# HexCer 40:2;O2

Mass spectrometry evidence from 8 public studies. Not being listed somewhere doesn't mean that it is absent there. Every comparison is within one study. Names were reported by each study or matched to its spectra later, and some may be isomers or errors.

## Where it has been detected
liver (Mus musculus): 2 studies
22Rv1 cells (Homo sapiens): 1 study
MIA PaCa-2 cells (Homo sapiens): 1 study
frontal cortex (Homo sapiens): 1 study
brain (Mus musculus): 1 study
eye (Mus musculus): 1 study
cerebral cortex (Mus musculus): 1 study
hippocampus (Rattus norvegicus): 1 study
optic chiasm (Xenopus laevis): 1 study
optic tectum (Xenopus laevis): 1 study

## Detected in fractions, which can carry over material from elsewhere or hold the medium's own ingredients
frontal cortex, extracellular vesicles (Homo sapiens): 1 study